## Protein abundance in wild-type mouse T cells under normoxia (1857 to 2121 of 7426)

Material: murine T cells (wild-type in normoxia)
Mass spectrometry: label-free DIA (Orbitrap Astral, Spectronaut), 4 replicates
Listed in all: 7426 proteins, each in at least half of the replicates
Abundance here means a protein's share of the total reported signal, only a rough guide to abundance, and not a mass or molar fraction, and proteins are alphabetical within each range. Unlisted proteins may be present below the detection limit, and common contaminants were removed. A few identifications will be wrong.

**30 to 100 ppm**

| symbol | description |
| --- | --- |
| Aaas | Aladin |
| Ablim1 | Actin-binding LIM protein 1 |
| Acacb | Acetyl-CoA carboxylase 2 |
| Aco1 | Cytoplasmic aconitate hydratase |
| Add3 | Gamma-adducin |
| Adnp | Activity-dependent neuroprotector homeobox protein |
| Ago2 | Protein argonaute-2 |
| Ak3 | GTP:AMP phosphotransferase AK3, mitochondrial |
| Ak4 | Adenylate kinase 4, mitochondrial |
| Akr1e2 | 1,5-anhydro-D-fructose reductase |
| Akt1 | RAC-alpha serine/threonine-protein kinase |
| Alg5 | Dolichyl-phosphate beta-glucosyltransferase |
| Arap1 | Arf-GAP with Rho-GAP domain, ANK repeat and PH domain-containing protein 1 |
| Arf4 | ADP-ribosylation factor 4 |
| Arfgap2 | ADP-ribosylation factor GTPase-activating protein 2 |
| Arhgap15 | Rho GTPase-activating protein 15 |
| Arhgap30 | Rho GTPase-activating protein 30 |
| Arid1a | AT-rich interactive domain-containing protein 1A |
| Atp13a1 | Endoplasmic reticulum transmembrane helix translocase |
| Atp6v0d1 | V-type proton ATPase subunit d 1 |
| Atp6v1h | V-type proton ATPase subunit H |
| Atxn10 | Ataxin-10 |
| Atxn2 | Ataxin-2 |
| Bak1 | Bcl-2 homologous antagonist/killer |
| Bcat2 | Branched-chain-amino-acid aminotransferase, mitochondrial |
| Bcl7c | B-cell CLL/lymphoma 7 protein family member C |
| Bid | BH3-interacting domain death agonist |
| Birc5 | Baculoviral IAP repeat-containing protein 5 |
| Birc6 | Dual E2 ubiquitin-conjugating enzyme/E3 ubiquitin-protein ligase BIRC6 |
| Brd4 | Bromodomain-containing protein 4 |
| Carm1 | Histone-arginine methyltransferase CARM1 |
| Ccna2 | Cyclin-A2 |
| Cd8a | T-cell surface glycoprotein CD8 alpha chain |
| Cdk2 | Cyclin-dependent kinase 2 |
| Cdk2ap1 | Cyclin-dependent kinase 2-associated protein 1 |
| Cebpz | CCAAT/enhancer-binding protein zeta |
| Celf1 | CUGBP Elav-like family member 1 |
| Cep55 | Centrosomal protein of 55 kDa |
| Chaf1a | Chromatin assembly factor 1 subunit A |
| Ckb | Creatine kinase B-type |
| Cluh | Clustered mitochondria protein homolog |
| Cmtr1 | Cap-specific mRNA (nucleoside-2'-O-)-methyltransferase 1 |
| Cnot2 | CCR4-NOT transcription complex subunit 2 |
| Cnot3 | CCR4-NOT transcription complex subunit 3 |
| Colgalt1 | Procollagen galactosyltransferase 1 |
| Commd2 | COMM domain-containing protein 2 |
| Cops7a | COP9 signalosome complex subunit 7a |
| Cpsf1 | Cleavage and polyadenylation specificity factor subunit 1 |
| Cpsf7 | Cleavage and polyadenylation specificity factor subunit 7 |
| Csnk1a1 | Casein kinase I isoform alpha |
| Cstf1 | Cleavage stimulation factor subunit 1 |
| Ctcf | Transcriptional repressor CTCF |
| Ctdspl2 | CTD small phosphatase-like protein 2 |
| Ctr9 | RNA polymerase-associated protein CTR9 homolog |
| Ctsa | Lysosomal protective protein |
| Cul1 | Cullin-1 |
| Cul4b | Cullin-4B |
| Cuta | Protein CutA |
| Cybc1 | Cytochrome b-245 chaperone 1 |
| Dcaf8 | DDB1- and CUL4-associated factor 8 |
| Dck | Deoxycytidine kinase |
| Dctn1 | Dynactin subunit 1 |
| Dcun1d1 | DCN1-like protein 1 |
| Dda1 | DET1- and DDB1-associated protein 1 |
| Ddx31 | ATP-dependent DNA helicase DDX31 |
| Ddx41 | Probable ATP-dependent RNA helicase DDX41 |
| Dhrs1 | Dehydrogenase/reductase SDR family member 1 |
| Dimt1 | Dimethyladenosine transferase |
| Dlgap5 | Disks large-associated protein 5 |
| Dnpep | Aspartyl aminopeptidase |
| Dnph1 | 5-hydroxymethyl-dUMP N-hydrolase |
| Dock10 | Dedicator of cytokinesis protein 10 |
| Dock9 | Dedicator of cytokinesis protein 9 |
| Dok2 | Docking protein 2 |
| Dpf2 | Zinc finger protein ubi-d4 |
| Dpp4 | Dipeptidyl peptidase 4 |
| Dtymk | Thymidylate kinase |
| Ech1 | Delta(3,5)-Delta(2,4)-dienoyl-CoA isomerase, mitochondrial |
| Eci1 | Enoyl-CoA delta isomerase 1, mitochondrial |
| Edc3 | Enhancer of mRNA-decapping protein 3 |
| Eed | Polycomb protein EED |
| Eif2b2 | Translation initiation factor eIF2B subunit beta |
| Eif2b4 | Translation initiation factor eIF2B subunit delta |
| Eif4e3 | Eukaryotic translation initiation factor 4E type 3 |
| Emc2 | ER membrane protein complex subunit 2 |
| Emc7 | Endoplasmic reticulum membrane protein complex subunit 7 |
| Eno2 | Gamma-enolase |
| Enoph1 | Enolase-phosphatase E1 |
| Ero1b | ERO1-like protein beta |
| Esyt2 | Extended synaptotagmin-2 |
| Exosc3 | Exosome complex component RRP40 |
| Exosc5 | Exosome complex component RRP46 |
| Faf2 | FAS-associated factor 2 |
| Fanci | Fanconi anemia group I protein homolog |
| Fhl3 | Four and a half LIM domains protein 3 |
| Fli1 | Friend leukemia integration 1 transcription factor |
| Foxk1 | Forkhead box protein K1 |
| Gabarapl1 | Gamma-aminobutyric acid receptor-associated protein-like 1 |
| Gbe1 | 1,4-alpha-glucan-branching enzyme |
| Gbp6 | Guanylate-binding protein 6 |
| Gclm | Glutamate--cysteine ligase regulatory subunit |
| Gemin5 | Gem-associated protein 5 |
| Gfus | GDP-L-fucose synthase |
| Gigyf2 | GRB10-interacting GYF protein 2 |
| Gimap8 | GTPase IMAP family member 8 |
| Glb1 | Beta-galactosidase |
| Glrx5 | Glutaredoxin-related protein 5, mitochondrial |
| Gm12250 | Interferon-gamma-inducible GTPase 10 |
| Gmppb | Mannose-1-phosphate guanylyltransferase catalytic subunit beta |
| Gna13 | Guanine nucleotide-binding protein subunit alpha-13 |
| Gng5 | Guanine nucleotide-binding protein G(I)/G(S)/G(O) subunit gamma-5 |
| Gnpnat1 | Glucosamine 6-phosphate N-acetyltransferase |
| Gpd1l | Glycerol-3-phosphate dehydrogenase 1-like protein |
| Gpsm3 | G-protein-signaling modulator 3 |
| Grcc10 | Protein C10 |
| Gsn | Gelsolin |
| Gyg1 | Glycogenin-1 |
| Gzme | Granzyme E |
| Hddc2 | 5'-deoxynucleotidase HDDC2 |
| Heatr3 | HEAT repeat-containing protein 3 |
| Hibadh | 3-hydroxyisobutyrate dehydrogenase, mitochondrial |
| Hnrnph2 | Heterogeneous nuclear ribonucleoprotein H2 |
| Huwe1 | E3 ubiquitin-protein ligase HUWE1 |
| Idh1 | Isocitrate dehydrogenase [NADP] cytoplasmic |
| Ifi30 | Gamma-interferon-inducible lysosomal thiol reductase |
| Ifitm2 | Interferon-induced transmembrane protein 2 |
| Igf2bp3 | Insulin-like growth factor 2 mRNA-binding protein 3 |
| Imp3 | U3 small nucleolar ribonucleoprotein protein IMP3 |
| Ipo9 | Importin-9 |
| Itgb7 | Integrin beta-7 |
| Itsn2 | Intersectin-2 |
| Ivns1abp | Influenza virus NS1A-binding protein homolog |
| Kif4 | Chromosome-associated kinesin KIF4 |
| Kifc1 | Kinesin-like protein KIFC1 |
| Klhdc4 | Kelch domain-containing protein 4 |
| Lamp1 | Lysosome-associated membrane glycoprotein 1 |
| Lamp2 | Lysosome-associated membrane glycoprotein 2 |
| Larp4 | La-related protein 4 |
| Larp7 | La-related protein 7 |
| Lims1 | LIM and senescent cell antigen-like-containing domain protein 1 |
| Llph | Protein LLP homolog |
| Mbd3 | Methyl-CpG-binding domain protein 3 |
| Mcrip1 | Mapk-regulated corepressor-interacting protein 1 |
| Metap1 | Methionine aminopeptidase 1 |
| Mettl26 | Methyltransferase-like 26 |
| Mms19 | MMS19 nucleotide excision repair protein homolog |
| Myef2 | Myelin expression factor 2 |
| Myo5a | Unconventional myosin-Va |
| Ncbp2 | Nuclear cap-binding protein subunit 2 |
| Nckap1l | Nck-associated protein 1-like |
| Ndufa10 | NADH dehydrogenase [ubiquinone] 1 alpha subcomplex subunit 10, mitochondrial |
| Ndufb10 | NADH dehydrogenase [ubiquinone] 1 beta subcomplex subunit 10 |
| Ndufs4 | NADH dehydrogenase [ubiquinone] iron-sulfur protein 4, mitochondrial |
| Ndufs6 | NADH dehydrogenase [ubiquinone] iron-sulfur protein 6, mitochondrial |
| Nemf | Ribosome quality control complex subunit NEMF |
| Ngly1 | Peptide-N(4)-(N-acetyl-beta-glucosaminyl)asparagine amidase |
| Niban1 | Protein Niban 1 |
| Nol9 | Polynucleotide 5'-hydroxyl-kinase NOL9 |
| Npepl1 | Probable aminopeptidase NPEPL1 |
| Nt5c3b | 7-methylguanosine phosphate-specific 5'-nucleotidase |
| Nubp1 | Cytosolic Fe-S cluster assembly factor NUBP1 |
| Nudcd1 | NudC domain-containing protein 1 |
| Nudt16l1 | Tudor-interacting repair regulator protein |
| Nup35 | Nucleoporin NUP35 |
| Nup37 | Nucleoporin Nup37 |
| Nup58 | Nucleoporin p58/p45 |
| Osbpl5 | Oxysterol-binding protein-related protein 5 |
| Pacs1 | Phosphofurin acidic cluster sorting protein 1 |
| Pam16 | Mitochondrial import inner membrane translocase subunit TIM16 |
| Pclaf | PCNA-associated factor |
| Pdk3 | [Pyruvate dehydrogenase (acetyl-transferring)] kinase isozyme 3, mitochondrial |
| Pef1 | Peflin |
| Pepd | Xaa-Pro dipeptidase |
| Pgam5 | Serine/threonine-protein phosphatase PGAM5, mitochondrial |
| Phax | Phosphorylated adapter RNA export protein |
| Pik3c3 | Phosphatidylinositol 3-kinase catalytic subunit type 3 |
| Pik3ca | Phosphatidylinositol 4,5-bisphosphate 3-kinase catalytic subunit alpha isoform |
| Pik3cd | Phosphatidylinositol 4,5-bisphosphate 3-kinase catalytic subunit delta isoform |
| Pmm2 | Phosphomannomutase 2 |
| Pno1 | RNA-binding protein PNO1 |
| Polr2c | DNA-directed RNA polymerase II subunit RPB3 |
| Polr2h | DNA-directed RNA polymerases I, II, and III subunit RPABC3 |
| Ppp1r12a | Protein phosphatase 1 regulatory subunit 12A |
| Ppp1r8 | Nuclear inhibitor of protein phosphatase 1 |
| Ppp2r5c | Serine/threonine-protein phosphatase 2A 56 kDa regulatory subunit gamma isoform |
| Ppp2r5e | Serine/threonine-protein phosphatase 2A 56 kDa regulatory subunit epsilon isoform |
| Ppp4r3a | Serine/threonine-protein phosphatase 4 regulatory subunit 3A |
| Prex1 | Phosphatidylinositol 3,4,5-trisphosphate-dependent Rac exchanger 1 protein |
| Prim1 | DNA primase small subunit |
| Prim2 | DNA primase large subunit |
| Prkrip1 | PRKR-interacting protein 1 |
| Prp4k | Serine/threonine-protein kinase PRP4 homolog |
| Pycr3 | Pyrroline-5-carboxylate reductase 3 |
| Q8R3Y5 | Uncharacterized protein C19orf47 homolog |
| QNG1 | Queuosine 5'-phosphate N-glycosylase/hydrolase |
| Rab35 | Ras-related protein Rab-35 |
| Rab5a | Ras-related protein Rab-5A |
| Rad23a | UV excision repair protein RAD23 homolog A |
| Rad50 | DNA repair protein RAD50 |
| Ramac | RNA guanine-N7 methyltransferase activating subunit |
| Rbm26 | RNA-binding protein 26 |
| Rcl1 | RNA 3'-terminal phosphate cyclase-like protein |
| Rcn1 | Reticulocalbin-1 |
| Rfc1 | Replication factor C subunit 1 |
| Rfk | Riboflavin kinase |
| Rpp30 | Ribonuclease P protein subunit p30 |
| Rrp15 | RRP15-like protein |
| RtcA | RNA 3'-terminal phosphate cyclase |
| Rtf1 | RNA polymerase-associated protein RTF1 homolog |
| Safb2 | Scaffold attachment factor B2 |
| Sap130 | Histone deacetylase complex subunit SAP130 |
| Satb1 | DNA-binding protein SATB1 |
| Scaf4 | SR-related and CTD-associated factor 4 |
| Scamp3 | Secretory carrier-associated membrane protein 3 |
| Seh1l | Nucleoporin SEH1 |
| Sh2d1a | SH2 domain-containing protein 1A |
| Sin3a | Paired amphipathic helix protein Sin3a |
| Sipa1 | Signal-induced proliferation-associated protein 1 |
| Slbp | Histone RNA hairpin-binding protein |
| Slc16a1 | Monocarboxylate transporter 1 |
| Slc1a5 | Neutral amino acid transporter B(0) |
| Sptb | Spectrin beta chain, erythrocytic |
| Sqstm1 | Sequestosome-1 |
| Srpra | Signal recognition particle receptor subunit alpha |
| Stat4 | Signal transducer and activator of transcription 4 |
| Stim1 | Stromal interaction molecule 1 |
| Suclg2 | Succinate--CoA ligase [GDP-forming] subunit beta, mitochondrial |
| Surf6 | Surfeit locus protein 6 |
| Suz12 | Polycomb protein Suz12 |
| Szrd1 | SUZ RNA-binding domain-containing |
| Tacc3 | Transforming acidic coiled-coil-containing protein 3 |
| Tex10 | Testis-expressed protein 10 |
| Thoc1 | THO complex subunit 1 |
| Thoc2 | THO complex subunit 2 |
| Timm10 | Mitochondrial import inner membrane translocase subunit Tim10 |
| Timm44 | Mitochondrial import inner membrane translocase subunit TIM44 |
| Timm50 | Mitochondrial import inner membrane translocase subunit TIM50 |
| Trim25 | E3 ubiquitin/ISG15 ligase TRIM25 |
| Tsfm | Elongation factor Ts, mitochondrial |
| Tspan3 | Tetraspanin-3 |
| Tsr1 | Pre-rRNA-processing protein TSR1 homolog |
| Ttc1 | Tetratricopeptide repeat protein 1 |
| Tyms | Thymidylate synthase |
| Uap1l1 | UDP-N-acetylhexosamine pyrophosphorylase-like protein 1 |
| Ubr4 | E3 ubiquitin-protein ligase UBR4 |
| Ufc1 | Ubiquitin-fold modifier-conjugating enzyme 1 |
| Urod | Uroporphyrinogen decarboxylase |
| Usp15 | Ubiquitin carboxyl-terminal hydrolase 15 |
| Utp11 | Probable U3 small nucleolar RNA-associated protein 11 |
| Utp20 | Small subunit processome component 20 homolog |
| Utp3 | Something about silencing protein 10 |
| Vwa5a | von Willebrand factor A domain-containing protein 5A |
| Wbp2 | WW domain-binding protein 2 |
| Wdhd1 | WD repeat and HMG-box DNA-binding protein 1 |
| Wdr75 | WD repeat-containing protein 75 |
| Xpo4 | Exportin-4 |
| Xpo7 | Exportin-7 |
| Xpot | Exportin-T |
| Xrcc1 | DNA repair protein XRCC1 |
| Xrcc6 | X-ray repair cross-complementing protein 6 |
| Yes1 | Tyrosine-protein kinase Yes |
| Ythdc1 | YTH domain-containing protein 1 |
| Ythdf2 | YTH domain-containing family protein 2 |
| Zc3h11a | Zinc finger CCCH domain-containing protein 11A |
| Zfr | Zinc finger RNA-binding protein |